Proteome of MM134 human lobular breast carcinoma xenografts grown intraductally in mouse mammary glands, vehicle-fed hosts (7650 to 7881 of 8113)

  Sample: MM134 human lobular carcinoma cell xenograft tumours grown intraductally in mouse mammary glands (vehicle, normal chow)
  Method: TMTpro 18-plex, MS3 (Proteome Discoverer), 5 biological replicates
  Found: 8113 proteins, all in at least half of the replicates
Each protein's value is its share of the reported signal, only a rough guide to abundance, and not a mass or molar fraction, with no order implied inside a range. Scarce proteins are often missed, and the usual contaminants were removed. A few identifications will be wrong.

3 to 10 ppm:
  ABCA12 Glucosylceramide transporter ABCA12 from Homo sapiens
  Abcb1a ATP-dependent translocase ABCB1 from Mus musculus
  Acot6 Acyl-coenzyme A thioesterase 6 from Mus musculus
  Adprs ADP-ribosylhydrolase ARH3 from Mus musculus
  APLP2 Amyloid beta precursor like protein 2 from Homo sapiens
  ARB2A Cotranscriptional regulator ARB2A from Homo sapiens
  ARHGEF35 Rho guanine nucleotide exchange factor 35 from Homo sapiens
  ARMCX5 Armadillo repeat-containing X-linked protein 5 from Homo sapiens
  ATF1 Cyclic AMP-dependent transcription factor ATF-1 from Homo sapiens
  Atp1b2 Sodium/potassium-transporting ATPase subunit beta-2 from Mus musculus
  Atxn2l Ataxin-2-like protein from Mus musculus
  Bbc3 Bcl-2-binding component 3 from Mus musculus
  Bcap29 B-cell receptor-associated protein 29 from Mus musculus
  BIN3 Bridging integrator 3 from Homo sapiens
  BMI1 Polycomb complex protein BMI-1 from Homo sapiens
  Bmpr2 Bone morphogenetic protein receptor type-2 from Mus musculus
  BTBD2 BTB/POZ domain-containing protein 2 from Homo sapiens
  C11orf52 Uncharacterized protein C11orf52 from Homo sapiens
  Calm4 Calmodulin-4 from Mus musculus
  CAMK2B Calcium/calmodulin-dependent protein kinase type II subunit beta from Homo sapiens
  CAND2 Cullin-associated NEDD8-dissociated protein 2 from Homo sapiens
  CBLL1 E3 ubiquitin-protein ligase Hakai from Homo sapiens
  Ccdc69 Coiled-coil domain-containing protein 69 from Mus musculus
  CD151 CD151 antigen from Homo sapiens
  CD82 CD82 antigen from Homo sapiens
  Cdipt CDP-diacylglycerol--inositol 3-phosphatidyltransferase from Mus musculus
  CDYL Chromodomain Y-like protein from Homo sapiens
  CEP170 Centrosomal protein of 170 kDa from Homo sapiens
  Cfap54 Cilia- and flagella-associated protein 54 from Mus musculus
  Chp2 Calcineurin B homologous protein 2 from Mus musculus
  Ciao3 Cytosolic iron-sulfur assembly component 3 from Mus musculus
  Col2a1 Collagen alpha-1(II) chain from Mus musculus
  CPB1 Carboxypeptidase B from Homo sapiens
  Cpd Carboxypeptidase D from Mus musculus
  Crbn Protein cereblon from Mus musculus
  Creld2 Protein disulfide isomerase Creld2 from Mus musculus
  Cryzl1 Quinone oxidoreductase-like protein 1 from Mus musculus
  CTIF CBP80/20-dependent translation initiation factor from Homo sapiens
  Ctnna1 Catenin alpha-1 from Mus musculus
  Cuta Protein CutA from Mus musculus
  Cyfip1 Cytoplasmic FMR1-interacting protein 1 from Mus musculus
  DCLK1 Serine/threonine-protein kinase DCLK1 from Homo sapiens
  DDX20 Probable ATP-dependent RNA helicase DDX20 from Homo sapiens
  Derl1 Derlin-1 from Mus musculus
  DGKA Diacylglycerol kinase alpha from Homo sapiens
  DGKH Diacylglycerol kinase eta from Homo sapiens
  Dhrs7 Dehydrogenase/reductase SDR family member 7 from Mus musculus
  Dhx32 Putative pre-mRNA-splicing factor ATP-dependent RNA helicase DHX32 from Mus musculus
  DHX57 Putative ATP-dependent RNA helicase DHX57 from Homo sapiens
  Dhx58 ATP-dependent RNA helicase DHX58 from Mus musculus
  Dip2b Disco-interacting protein 2 homolog B from Mus musculus
  DOCK9 Dedicator of cytokinesis protein 9 from Homo sapiens
  DPM3 Dolichol-phosphate mannosyltransferase subunit 3 from Homo sapiens
  Dtna Dystrobrevin alpha from Mus musculus
  DVL2 Segment polarity protein dishevelled homolog DVL-2 from Homo sapiens
  Echdc2 Enoyl-CoA hydratase domain-containing protein 2, mitochondrial from Mus musculus
  EDEM2 ER degradation-enhancing alpha-mannosidase-like protein 2 from Homo sapiens
  Eef1a1 Elongation factor 1-alpha 1 from Mus musculus
  EIF3L Eukaryotic translation initiation factor 3 subunit L from Homo sapiens
  EIF4EBP1 Eukaryotic translation initiation factor 4E-binding protein 1 from Homo sapiens
  Elmo1 Engulfment and cell motility protein 1 from Mus musculus
  Epn1 Epsin-1 from Mus musculus
  EPS8 Epidermal growth factor receptor kinase substrate 8 from Homo sapiens
  ERCC5 DNA excision repair protein ERCC-5 from Homo sapiens
  ERGIC1 Endoplasmic reticulum-Golgi intermediate compartment protein 1 from Homo sapiens
  Exosc1 Exosome complex component CSL4 from Mus musculus
  EXT2 Exostosin-2 from Homo sapiens
  Fam241a Uncharacterized protein FAM241A from Mus musculus
  FBN1 Fibrillin-1 from Homo sapiens
  Fbxo2 F-box only protein 2 from Mus musculus
  Fhip2b FHF complex subunit HOOK-interacting protein 2B from Mus musculus
  FSCN1 Fascin from Homo sapiens
  FUT5 4-galactosyl-N-acetylglucosaminide 3-alpha-L-fucosyltransferase FUT5 from Homo sapiens
  Gale UDP-glucose 4-epimerase from Mus musculus
  Galnt2 Polypeptide N-acetylgalactosaminyltransferase 2 from Mus musculus
  Gas1 Growth arrest-specific protein 1 from Mus musculus
  Gcc1 GRIP and coiled-coil domain-containing protein 1 from Mus musculus
  GGA1 ADP-ribosylation factor-binding protein GGA1 from Homo sapiens
  Gipc1 PDZ domain-containing protein GIPC1 from Mus musculus
  GTF2E1 General transcription factor IIE subunit 1 from Homo sapiens
  Hacd3 Very-long-chain (3R)-3-hydroxyacyl-CoA dehydratase 3 from Mus musculus
  HEXIM2 Protein HEXIM2 from Homo sapiens
  HLA-B HLA class I histocompatibility antigen, B alpha chain from Homo sapiens
  Hnrnpd Heterogeneous nuclear ribonucleoprotein D0 from Mus musculus
  Hopx Homeodomain-only protein from Mus musculus
  Hsp90ab1 Heat shock protein HSP 90-beta from Mus musculus
  Hspbp1 Hsp70-binding protein 1 from Mus musculus
  Hsph1 Heat shock protein 105 kDa from Mus musculus
  Ift27 Intraflagellar transport protein 27 homolog from Mus musculus
  IFT52 Intraflagellar transport protein 52 homolog from Homo sapiens
  Imp4 U3 small nucleolar ribonucleoprotein protein IMP4 from Mus musculus
  Inpp5j Phosphatidylinositol 4,5-bisphosphate 5-phosphatase A from Mus musculus
  IPO13 Importin-13 from Homo sapiens
  ITGA6 Integrin alpha-6 from Homo sapiens
  KAZN Kazrin from Homo sapiens
  KIFAP3 Kinesin-associated protein 3 from Homo sapiens
  KLHL42 Kelch-like protein 42 from Homo sapiens
  Lias Lipoyl synthase, mitochondrial from Mus musculus
  LMBRD1 Lysosomal cobalamin transport escort protein LMBD1 from Homo sapiens
  Lnpk Endoplasmic reticulum junction formation protein lunapark from Mus musculus
  Lpin1 Phosphatidate phosphatase LPIN1 from Mus musculus
  Ly6d Lymphocyte antigen 6D from Mus musculus
  MACROD1 ADP-ribose glycohydrolase MACROD1 from Homo sapiens
  MAN1A2 Mannosyl-oligosaccharide 1,2-alpha-mannosidase IB from Homo sapiens
  MAN2A1 Alpha-mannosidase 2 from Homo sapiens
  Man2a1 Alpha-mannosidase 2 from Mus musculus
  Mat2a S-adenosylmethionine synthase isoform type-2 from Mus musculus
  MCL1 Induced myeloid leukemia cell differentiation protein Mcl-1 from Homo sapiens
  MCTS2 Malignant T-cell-amplified sequence 2 from Homo sapiens
  Med10 Mediator of RNA polymerase II transcription subunit 10 from Mus musculus
  MEX3C RNA-binding E3 ubiquitin-protein ligase MEX3C from Homo sapiens
  Mindy2 Ubiquitin carboxyl-terminal hydrolase MINDY-2 from Mus musculus
  MINK1 Misshapen-like kinase 1 from Homo sapiens
  Mpc1 Mitochondrial pyruvate carrier 1 from Mus musculus
  MPP2 MAGUK p55 subfamily member 2 from Homo sapiens
  Mup2 Major urinary protein 2 from Mus musculus
  Mycbp2 E3 ubiquitin-protein ligase MYCBP2 from Mus musculus
  Myh10 Myosin-10 from Mus musculus
  Ncf2 Neutrophil cytosol factor 2 from Mus musculus
  Nck1 SH2/SH3 adapter protein Nck1 from Mus musculus
  NCKIPSD NCK-interacting protein with SH3 domain from Homo sapiens
  Ndufaf1 Complex I intermediate-associated protein 30, mitochondrial from Mus musculus
  Ndufb3 NADH dehydrogenase [ubiquinone] 1 beta subcomplex subunit 3 from Mus musculus
  Nmral1 NmrA-like family domain-containing protein 1 from Mus musculus
  Nr3c1 Glucocorticoid receptor from Mus musculus
  Nsf Vesicle-fusing ATPase from Mus musculus
  Nubpl Iron-sulfur cluster transfer protein NUBPL from Mus musculus
  Oard1 ADP-ribose glycohydrolase OARD1 from Mus musculus
  Ocrl Inositol polyphosphate 5-phosphatase OCRL from Mus musculus
  Optn Optineurin from Mus musculus
  Pafah1b1 Platelet-activating factor acetylhydrolase IB subunit beta from Mus musculus
  Papss2 Bifunctional 3'-phosphoadenosine 5'-phosphosulfate synthase 2 from Mus musculus
  Pcid2 PCI domain-containing protein 2 from Mus musculus
  Pdha1 Pyruvate dehydrogenase E1 component subunit alpha, somatic form, mitochondrial from Mus musculus
  PDIA5 Protein disulfide-isomerase A5 from Homo sapiens
  PDLIM2 PDZ and LIM domain protein 2 from Homo sapiens
  Pdlim2 PDZ and LIM domain protein 2 from Mus musculus
  PHACTR2 Phosphatase and actin regulator 2 from Homo sapiens
  PHF14 PHD finger protein 14 from Homo sapiens
  Phyh Phytanoyl-CoA dioxygenase, peroxisomal from Mus musculus
  PI4K2B Phosphatidylinositol 4-kinase type 2-beta from Homo sapiens
  PIN4 Peptidyl-prolyl cis-trans isomerase NIMA-interacting 4 from Homo sapiens
  PNKD Probable thioesterase PNKD from Homo sapiens
  POFUT2 GDP-fucose protein O-fucosyltransferase 2 from Homo sapiens
  POGK Pogo transposable element with KRAB domain from Homo sapiens
  POGLUT3 Protein O-glucosyltransferase 3 from Homo sapiens
  POTEF POTE ankyrin domain family member F from Homo sapiens
  PPP1R12C Protein phosphatase 1 regulatory subunit 12C from Homo sapiens
  PRIM1 DNA primase small subunit from Homo sapiens
  PRKAA2 5'-AMP-activated protein kinase catalytic subunit alpha-2 from Homo sapiens
  Prodh Proline dehydrogenase 1, mitochondrial from Mus musculus
  Prss27 Serine protease 27 from Mus musculus
  PSMC3 26S proteasome regulatory subunit 6A from Homo sapiens
  Psmd11 26S proteasome non-ATPase regulatory subunit 11 from Mus musculus
  Psmd3 26S proteasome non-ATPase regulatory subunit 3 from Mus musculus
  Psmd6 26S proteasome non-ATPase regulatory subunit 6 from Mus musculus
  Rab43 Ras-related protein Rab-43 from Mus musculus
  Rab5a Ras-related protein Rab-5A from Mus musculus
  Ranbp10 Ran-binding protein 10 from Mus musculus
  RBM42 RNA-binding protein 42 from Homo sapiens
  RCC1L RCC1-like G exchanging factor-like protein from Homo sapiens
  Retreg2 Reticulophagy regulator 2 from Mus musculus
  Rex1bd Required for excision 1-B domain-containing protein from Mus musculus
  Rhbdf1 Inactive rhomboid protein 1 from Mus musculus
  Rilp Rab-interacting lysosomal protein from Mus musculus
  Rnf14 E3 ubiquitin-protein ligase RNF14 from Mus musculus
  Rpl27a Large ribosomal subunit protein uL15 from Mus musculus
  RPS6KB2 Ribosomal protein S6 kinase beta-2 from Homo sapiens
  Rtcb RNA-splicing ligase RtcB homolog from Mus musculus
  Ryr1 Ryanodine receptor 1 from Mus musculus
  S100a4 Protein S100-A4 from Mus musculus
  Samm50 Sorting and assembly machinery component 50 homolog from Mus musculus
  Sbf2 Myotubularin-related protein 13 from Mus musculus
  Sec16a Protein transport protein Sec16A from Mus musculus
  SEMA4C Semaphorin-4C from Homo sapiens
  Serinc1 Serine incorporator 1 from Mus musculus
  Shank3 SH3 and multiple ankyrin repeat domains protein 3 from Mus musculus
  Sirt5 NAD-dependent protein deacylase sirtuin-5, mitochondrial from Mus musculus
  SLC39A7 Zinc transporter SLC39A7 from Homo sapiens
  Slc44a1 Choline transporter-like protein 1 from Mus musculus
  Slc9a1 Sodium/hydrogen exchanger 1 from Mus musculus
  Smc4 Structural maintenance of chromosomes protein 4 from Mus musculus
  SMIM7 Small integral membrane protein 7 from Homo sapiens
  Smpdl3b Acid sphingomyelinase-like phosphodiesterase 3b from Mus musculus
  SORL1 Sortilin-related receptor from Homo sapiens
  Spcs2 Signal peptidase complex subunit 2 from Mus musculus
  Srp68 Signal recognition particle subunit SRP68 from Mus musculus
  Srpk2 SRSF protein kinase 2 from Mus musculus
  Stk3 Serine/threonine-protein kinase 3 from Mus musculus
  STXBP6 Syntaxin-binding protein 6 from Homo sapiens
  SULT1A1 Sulfotransferase 1A1 from Homo sapiens
  SUMF1 Formylglycine-generating enzyme from Homo sapiens
  Taf5 Transcription initiation factor TFIID subunit 5 from Mus musculus
  TAF9B Transcription initiation factor TFIID subunit 9B from Homo sapiens
  TASOR2 Protein TASOR 2 from Homo sapiens
  TBC1D17 TBC1 domain family member 17 from Homo sapiens
  TBC1D2B TBC1 domain family member 2B from Homo sapiens
  Tbca Tubulin-specific chaperone A from Mus musculus
  Tbcb Tubulin-folding cofactor B from Mus musculus
  TFE3 Transcription factor E3 from Homo sapiens
  Thumpd3 tRNA (guanine(6)-N(2))-methyltransferase THUMP3 from Mus musculus
  TMCO4 Transmembrane and coiled-coil domain-containing protein 4 from Homo sapiens
  Tmem165 Putative divalent cation/proton antiporter TMEM165 from Mus musculus
  TMEM41A Transmembrane protein 41A from Homo sapiens
  Tollip Toll-interacting protein from Mus musculus
  Tomm5 Mitochondrial import receptor subunit TOM5 homolog from Mus musculus
  Tppp Tubulin polymerization-promoting protein from Mus musculus
  Tram1 Translocating chain-associated membrane protein 1 from Mus musculus
  Trappc14 Trafficking protein particle complex subunit 14 from Mus musculus
  TRAPPC6A Trafficking protein particle complex subunit 6A from Homo sapiens
  Trim47 E3 ubiquitin-protein ligase TRIM47 from Mus musculus
  TSC22D2 TSC22 domain family protein 2 from Homo sapiens
  Tsn Translin from Mus musculus
  Tuba1c Tubulin alpha-1C chain from Mus musculus
  TYSND1 Peroxisomal leader peptide-processing protease from Homo sapiens
  Ube2j1 Ubiquitin-conjugating enzyme E2 J1 from Mus musculus
  Ubl4a Ubiquitin-like protein 4A from Mus musculus
  Ufl1 E3 UFM1-protein ligase 1 from Mus musculus
  UPF3A Regulator of nonsense transcripts 3A from Homo sapiens
  URB1 Nucleolar pre-ribosomal-associated protein 1 from Homo sapiens
  USP20 Ubiquitin carboxyl-terminal hydrolase 20 from Homo sapiens
  VAMP2 Vesicle-associated membrane protein 2 from Homo sapiens
  VILL Villin-like protein from Homo sapiens
  Vps13a Intermembrane lipid transfer protein VPS13A from Mus musculus
  Vps36 Vacuolar protein-sorting-associated protein 36 from Mus musculus
  Vps37c Vacuolar protein sorting-associated protein 37C from Mus musculus
  Vps4b Vacuolar protein sorting-associated protein 4B from Mus musculus
  Wdr3 WD repeat-containing protein 3 from Mus musculus
  Xrcc6 X-ray repair cross-complementing protein 6 from Mus musculus
  ZBTB8OS Protein archease from Homo sapiens
  Znf830 Zinc finger protein 830 from Mus musculus
  ZSCAN31 Zinc finger and SCAN domain-containing protein 31 from Homo sapiens